## NNMT – Nicotinamide N-methyltransferase in Homo sapiens (entries 1 to 204 of 613)

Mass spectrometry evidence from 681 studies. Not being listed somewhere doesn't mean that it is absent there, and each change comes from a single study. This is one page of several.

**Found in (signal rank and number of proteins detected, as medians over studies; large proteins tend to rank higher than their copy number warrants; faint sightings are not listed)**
- RMG-1 cells [rank 60 of 2500 (1 study)]
- articular chondrocytes [rank 76 of 4000 (2 studies, 48 to 100)]
- cholangiocytes [rank 130 of 7500 (1 study)]
- HepaRG cells [rank 73 of 2200 (3 studies, 67 to 110)]
- QH cells [rank 100 of 3500 (1 study)]
- primary hepatocytes [rank 130 of 4900 (3 studies, 64 to 240)]
- meibomian gland carcinoma cells [rank 110 of 3800 (1 study)]
- synovial fibroblasts [rank 87 of 2200 (3 studies, 76 to 220)]
- myotubes [rank 95 of 2500 (3 studies, 26 to 580)]
- bone marrow mesenchymal stromal cells [rank 130 of 4800 (2 studies, 95 to 170)]
- kidney tubular epithelial cells [rank 200 of 9200 (1 study)]
- SGBS preadipocytes [rank 110 of 2600 (1 study)]
- renal proximal tubular epithelial cells (Homo sapiens with BK polyomavirus) [rank 190 of 7500 (1 study)]
- renal proximal tubular epithelial cells [rank 200 of 7500 (1 study)]
- coronary artery smooth muscle cells [rank 140 of 3600 (2 studies, 110 to 160)]
- myoblasts [rank 120 of 2700 (2 studies, 91 to 150)]
- bone marrow stromal cells [rank 130 of 2800 (2 studies, 100 to 150)]
- cytotrophoblast progenitor cells [rank 140 of 2900 (1 study)]
- brown adipocytes [rank 140 of 3100 (1 study)]
- myoblasts (Homo sapiens with Zika virus) [rank 150 of 3300 (1 study)]
- bile [rank 120 of 2000 (2 studies, 110 to 130)]
- RPTEC/TERT1 cells [rank 160 of 3300 (2 studies, 92 to 220)]
- pericytes (Homo sapiens with Human immunodeficiency virus 1 with Severe acute respiratory syndrome coronavirus 2) [rank 220 of 6500 (1 study)]
- pericytes (Homo sapiens with Severe acute respiratory syndrome coronavirus 2) [rank 240 of 6500 (1 study)]
- A549 cells (Homo sapiens with Influenza B virus) [rank 220 of 5300 (1 study)]
- BT-549 cells [rank 240 of 5900 (4 studies, 160 to 1300)]
- bone marrow mesenchymal progenitor cells [rank 180 of 3500 (1 study)]
- H226 cells [rank 180 of 3100 (1 study)]
- podocytes [rank 170 of 2700 (2 studies, 140 to 200)]
- gingival fibroblasts (Homo sapiens with Human alphaherpesvirus 1) [rank 240 of 5200 (1 study)]
- DU145 cells [rank 260 of 6200 (2 studies, 180 to 350)]
- BT40 cells [rank 230 of 4600 (1 study)]
- liver spheroids [rank 210 of 3700 (2 studies, 180 to 250)]
- hepatocytes [rank 210 of 3500 (7 studies, 100 to 570)]
- RCC4 cells [rank 280 of 6300 (1 study)]
- cartilage chondrocytes [rank 200 of 3100 (1 study)]
- DKFZ-BT40 cells [rank 280 of 5600 (1 study)]
- osteoblasts [rank 320 of 7100 (1 study)]
- hepatic stellate cells [rank 300 of 6400 (1 study)]
- DKFZ-BT66 cells [rank 290 of 5700 (1 study)]
- NCI-H2030 cells [rank 290 of 5600 (2 studies, 49 to 530)]
- dermal fibroblasts [rank 290 of 5300 (10 studies, middle half 190 to 400)]
- CaOV3 cells [rank 290 of 5000 (1 study)]
- ACHN cells [rank 240 of 3400 (1 study)]
- Hs68 cells [rank 150 of 1200 (1 study)]
- hepatocyte spheroids [rank 240 of 3200 (3 studies, 240 to 320)]
- PNT1A cells [rank 340 of 5300 (1 study)]
- liver [rank 320 of 4700 (20 studies, middle half 230 to 570)]
- CFPAC-1 cells [rank 220 of 2200 (2 studies, 210 to 230)]
- H1944 cells [rank 250 of 2700 (1 study)]
- thrombus [rank 230 of 2300 (1 study)]
- cardiac fibroblasts [rank 270 of 3200 (2 studies, 230 to 320)]
- endometrial organoids [rank 160 of 1100 (1 study)]
- liver endothelial cells [rank 450 of 8400 (1 study)]
- SK-MEL-147 cells [rank 450 of 8000 (1 study)]
- SKOV3-IP1 cells [rank 430 of 6300 (1 study)]
- BLM cells [rank 480 of 7700 (1 study)]
- SK-OV-3 cells [rank 340 of 3900 (5 studies, 200 to 1000)]
- maternal-fetal contact region [rank 190 of 1200 (1 study)]
- NCI-H838 cells [rank 310 of 3100 (1 study)]
- HFF-1 cells (Homo sapiens with Monkeypox virus) [rank 310 of 3000 (1 study)]
- pancreatic tumor stroma [rank 250 of 1900 (1 study)]
- blood outgrowth endothelial cells [rank 540 of 8300 (1 study)]
- placenta barrier model [rank 500 of 7000 (1 study)]
- SiHa cells (Homo sapiens with Human papillomavirus type 16) [rank 380 of 3900 (1 study)]
- NCI-H292 cells [rank 280 of 2000 (1 study)]
- lentoid bodies [rank 580 of 8700 (1 study)]
- trophectoderm stem cells [rank 340 of 3000 (1 study)]
- ReN-derived astrocytes [rank 300 of 2300 (1 study)]
- mesangial cells [rank 520 of 6800 (1 study)]
- pericytes [rank 500 of 6500 (1 study)]
- testicular peritubular cells [rank 320 of 2600 (2 studies, 230 to 400)]
- tumor pericytes [rank 480 of 5600 (1 study)]
- pancreatic tumor [rank 460 of 5100 (4 studies, 300 to 640)]
- brain endothelial cells [rank 600 of 8500 (1 study)]
- gastric tumor stroma [rank 260 of 1500 (1 study)]
- kidney endothelial cells [rank 600 of 8500 (1 study)]
- skeletal muscle myotubes [rank 390 of 3400 (2 studies, 210 to 580)]
- cultured adipocytes [rank 520 of 6000 (1 study)]
- A549-hACE2 cells [rank 550 of 6700 (1 study)]
- A549 cells (Homo sapiens with Influenza A virus) [rank 570 of 7100 (4 studies, 190 to 3900)]
- SK-HEP-1 cells [rank 410 of 3600 (1 study)]
- epithelial cells [rank 360 of 2900 (1 study)]
- SaOS-2 cells [rank 500 of 5400 (2 studies, 440 to 570)]
- head and neck squamous cell carcinoma tumor [rank 660 of 9200 (1 study)]
- A549-hACE2 cells (Homo sapiens with Severe acute respiratory syndrome coronavirus 2) [rank 570 of 6700 (1 study)]
- liver metastasis [rank 600 of 7000 (1 study)]
- skin fibroblasts [rank 460 of 3900 (10 studies, middle half 170 to 970)]
- endometrial stromal cells [rank 260 of 1300 (1 study)]
- bone marrow mesenchymal stem cells [rank 460 of 4000 (3 studies, 160 to 510)]
- proximal tubular epithelial cells [rank 590 of 6400 (1 study)]
- umbilical vein endothelial cells [rank 480 of 4100 (6 studies, 210 to 920)]
- HUVEC [rank 580 of 6000 (7 studies, 230 to 1300)]
- liver microtissues [rank 270 of 1300 (1 study)]
- coronary artery endothelial cells [rank 470 of 3900 (4 studies, 400 to 1200)]
- Tig120 fibroblasts [rank 440 of 3500 (1 study)]
- iPSC-derived myoblasts [rank 570 of 5700 (1 study)]
- EGI-1 cells [rank 580 of 5800 (1 study)]
- lung endothelial cells [rank 710 of 8500 (1 study)]
- brain microvascular endothelial cells [rank 540 of 4900 (5 studies, 410 to 650)]
- HMEC-1 cells [rank 450 of 3300 (1 study)]
- pancreatic stroma [rank 350 of 2000 (1 study)]
- endothelial colony forming cells [rank 720 of 8300 (1 study)]
- HFFF2 cells [rank 660 of 6700 (1 study)]
- cardiac endothelial cells [rank 740 of 8400 (1 study)]
- U2OS cells [rank 570 of 5000 (19 studies, middle half 410 to 820)]
- iPSC-derived endothelial cells [rank 670 of 6700 (1 study)]
- H4 cells [rank 590 of 5100 (1 study)]
- aortic endothelial cells [rank 640 of 6100 (2 studies, 610 to 680)]
- SUM159PT cells [rank 620 of 5600 (5 studies, 350 to 1500)]
- dermal lymphatic endothelial cells [rank 560 of 4600 (1 study)]
- esophagus [rank 520 of 3800 (2 studies, 85 to 950)]
- 786-O cells [rank 370 of 1900 (2 studies, 340 to 390)]
- HFFF-TERT fibroblasts (Homo sapiens with human cytomegalovirus) [rank 640 of 5800 (1 study)]
- HEL cells [rank 630 of 5500 (1 study)]
- femoral artery [rank 520 of 3600 (1 study)]
- foreskin fibroblasts [rank 470 of 3000 (3 studies, 300 to 730)]
- mesenchymal stem cells [rank 600 of 4800 (4 studies, 220 to 890)]
- aortic valve [rank 540 of 3800 (1 study)]
- DAOY cells [rank 670 of 5900 (2 studies, 340 to 1000)]
- fibroblastic foci [rank 390 of 2000 (2 studies, 240 to 550)]
- JHOC-5 cells [rank 730 of 6900 (2 studies, 340 to 1100)]
- HMC3 cells [rank 810 of 8100 (2 studies, 290 to 1300)]
- lung microvascular endothelial cells [rank 610 of 4600 (1 study)]
- hCMEC/D3 cells [rank 670 of 5500 (2 studies, 450 to 890)]
- SW1710 cells [rank 470 of 2500 (1 study)]
- HFF-1 cells [rank 650 of 4700 (4 studies, 330 to 740)]
- tumor interstitial fluid [rank 450 of 2200 (1 study)]
- AC16 cells [rank 770 of 6500 (2 studies, 530 to 1000)]
- fibroblasts [rank 720 of 5700 (6 studies, 360 to 1000)]
- pancreatic tumor epithelium [rank 540 of 3200 (1 study)]
- HFFF-TERT fibroblasts (Homo sapiens with Vaccinia virus) [rank 810 of 6900 (2 studies, 790 to 820)]
- H4 neuroglioma cells [rank 570 of 3500 (1 study)]
- carotid atherosclerotic plaque [rank 540 of 3000 (2 studies, 470 to 610)]
- pancreatic stellate cells [rank 520 of 2800 (2 studies, 440 to 600)]
- CHME3 cells [rank 610 of 3800 (1 study)]
- cancer-associated fibroblasts [rank 820 of 6700 (2 studies, 310 to 1300)]
- liver sinusoidal endothelial cells [rank 830 of 6800 (1 study)]
- HFFF-TERT fibroblasts [rank 840 of 6900 (2 studies, 740 to 930)]
- abdominal aorta [rank 250 of 600 (1 study)]
- ovarian tumor [rank 880 of 7300 (3 studies, 630 to 1400)]
- infrarenal aorta [rank 500 of 2300 (1 study)]
- HPNE cells [rank 720 of 4900 (1 study)]
- glioblastoma cells [rank 820 of 6400 (5 studies, 560 to 1000)]
- A549 cells [rank 820 of 6200 (31 studies, middle half 570 to 1400)]
- Caki-1 cells [rank 490 of 2200 (3 studies, 260 to 510)]
- LPS141 cells [rank 860 of 6600 (1 study)]
- ERα-CALUX cells [rank 730 of 4700 (1 study)]
- HFF cells infected with parasites (Toxoplasma gondii with Homo sapiens) [rank 680 of 4000 (1 study)]
- valve interstitial cells [rank 930 of 7600 (1 study)]
- skin [rank 660 of 3700 (7 studies, 95 to 2000)]
- olfactory mucosa [rank 620 of 3300 (1 study)]
- amniotic fluid cells [rank 560 of 2700 (1 study)]
- LX-2 cells [rank 920 of 7300 (2 studies, 760 to 1100)]
- K029A cells [rank 870 of 6300 (1 study)]
- MCF10A cells [rank 640 of 3400 (11 studies, middle half 210 to 980)]
- adipose-derived stem cells [rank 610 of 3100 (1 study)]
- epidermis of skin equivalent [rank 670 of 3700 (1 study)]
- SK-MEL-28 cells [rank 930 of 7000 (2 studies, 250 to 1600)]
- lung tumor [rank 780 of 4700 (5 studies, 550 to 1000)]
- visceral adipose tissue [rank 560 of 2500 (1 study)]
- ECRF24 cells [rank 650 of 3300 (1 study)]
- SiHa cells [rank 430 of 1400 (1 study)]
- choroid plexus organoids [rank 900 of 6300 (1 study)]
- mature scar [rank 430 of 1400 (1 study)]
- OVCAR-8 cells [rank 920 of 6000 (3 studies, 590 to 1900)]
- NCI-H1975 cells [rank 880 of 5500 (2 studies, 270 to 1500)]
- astrocytes (Homo sapiens with Severe acute respiratory syndrome coronavirus 2) [rank 890 of 5600 (1 study)]
- amnion [rank 560 of 2100 (1 study)]
- fibroblasts (Homo sapiens with Murine respirovirus) [rank 1100 of 7300 (1 study)]
- HK-2 cells (Homo sapiens with Severe acute respiratory syndrome coronavirus 2) [rank 810 of 4300 (1 study)]
- fibroblasts (Homo sapiens with human cytomegalovirus) [rank 1000 of 6600 (1 study)]
- thoracic aorta [rank 1000 of 6800 (1 study)]
- H292 cells [rank 510 of 1700 (1 study)]
- A549-ACE2 cells (Homo sapiens with Severe acute respiratory syndrome-related coronavirus) [rank 950 of 5700 (1 study)]
- melanoma [rank 1100 of 7300 (3 studies, 99 to 4300)]
- EA.hy926 cells [rank 1100 of 7900 (2 studies, 370 to 1900)]
- HCA2 fibroblasts [rank 570 of 2000 (1 study)]
- olfactory neuroepithelial cells [rank 700 of 2900 (1 study)]
- MRC-5 cells [rank 770 of 3500 (3 studies, 570 to 1700)]
- carotid artery [rank 460 of 1300 (2 studies, 180 to 740)]
- pleura [rank 970 of 5500 (1 study)]
- HFFF-TERT fibroblasts (Homo sapiens with Human betaherpesvirus 5) [rank 1100 of 7000 (2 studies, 440 to 1700)]
- ovarian clear cell carcinoma cells [rank 1000 of 6100 (1 study)]
- A1847 cells [rank 860 of 4400 (1 study)]
- iPSC-derived astrocytes [rank 1100 of 6800 (4 studies, 750 to 1600)]
- lung [rank 900 of 4700 (7 studies, 580 to 1300)]
- BJ fibroblasts [rank 660 of 2500 (1 study)]
- dental pulp stem cells [rank 870 of 4400 (1 study)]
- KGN cells [rank 850 of 4100 (3 studies, 700 to 860)]
- triple-negative breast cancer cells [rank 630 of 2300 (1 study)]
- menstrual blood-derived mesenchymal stem cells [rank 480 of 1300 (1 study)]
- astrocytes [rank 850 of 4000 (3 studies, 470 to 1000)]
- A-498 cells [rank 990 of 5300 (2 studies, 990 to 1000)]
- Calu-3 cells (Homo sapiens with Severe acute respiratory syndrome coronavirus 2) [rank 1200 of 7400 (4 studies, 600 to 2100)]
- cultured breast cell line [rank 1100 of 6900 (1 study)]
- GAMG cells [rank 1200 of 7000 (2 studies, 1000 to 1300)]
- lung adenocarcinoma [rank 960 of 4800 (2 studies, 710 to 1200)]
- RD cells [rank 1200 of 7700 (2 studies, 840 to 1600)]
- sonicate fluid [rank 730 of 2700 (1 study)]
- HFFF2 cells (Homo sapiens with Human betaherpesvirus 5) [rank 1100 of 6800 (1 study)]
- cartilage [rank 350 of 620 (1 study)]
- synovial membrane [rank 1200 of 7000 (1 study)]
- colorectal tumor [rank 900 of 4000 (5 studies, 500 to 3400)]